**Sus scrofa ITGA2, Integrin subunit alpha 2**

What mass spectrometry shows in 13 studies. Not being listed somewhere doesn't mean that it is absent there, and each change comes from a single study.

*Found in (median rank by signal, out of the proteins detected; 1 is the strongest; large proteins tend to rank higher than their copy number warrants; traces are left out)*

  anterior pituitary cells; rank 100 of 6400 (1 study)
  IPEC-J2 cells; rank 210 of 2000 (1 study)
  IPEC-J2 cells (Sus scrofa with Salmonella enterica); rank 270 of 2100 (1 study)
  blood plasma; rank 360 of 1000 (1 study)
  distal colon; rank 710 of 3200 (1 study)
  pancreatic ductal organoids; rank 1200 of 8300 (1 study)
  lung; rank 1100 of 4600 (1 study)
  endometrium; rank 1200 of 5100 (1 study)
  proximal colon; rank 1000 of 3500 (1 study)
  stomach fundus; rank 880 of 2400 (1 study)
  cecum; rank 1100 of 3500 (1 study)
  ileum; rank 1200 of 3300 (1 study)
  granulosa cells; rank 1200 of 3100 (1 study)
  jejunum; rank 1300 of 3500 (1 study)
  pancreas; rank 1800 of 6500 (2 studies, 1700 to 1900)
  stomach pylorus; rank 1300 of 3000 (1 study)
  duodenum; rank 1500 of 3500 (1 study)
  lung; rank 2800 of 6100 (1 study)
  longissimus dorsi muscle; rank 2800 of 5100 (1 study)

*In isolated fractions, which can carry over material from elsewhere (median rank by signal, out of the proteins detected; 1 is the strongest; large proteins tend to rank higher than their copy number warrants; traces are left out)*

  gastric parietal cells, tubulovesicles; rank 160 of 2400 (1 study)
  gastric parietal cells, stimulation-associated vesicles; rank 190 of 2400 (1 study)

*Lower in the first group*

  6 months vs 0 months old, large-body Lijiang pigs — longissimus dorsi muscle of large-body Lijiang pigs — quantified only in large 0 mo (n=3)
  6 months vs 0 months old, small-body Lijiang pigs — longissimus dorsi muscle of small-body Lijiang pigs — quantified only in small 0 mo (n=3)